**PC O-41:1**

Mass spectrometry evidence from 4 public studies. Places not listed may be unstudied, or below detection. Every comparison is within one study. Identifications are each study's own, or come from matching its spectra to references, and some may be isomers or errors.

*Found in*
- HEK293 cells (Homo sapiens); 1 study
- MIA PaCa-2 cells (Homo sapiens); 1 study
- frontal cortex (Homo sapiens); 1 study

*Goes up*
- plasma of female mice with experimental autoimmune encephalomyelitis | lauric acid-rich diet vs normal chow, both with vehicle | 2.2-fold (n=9)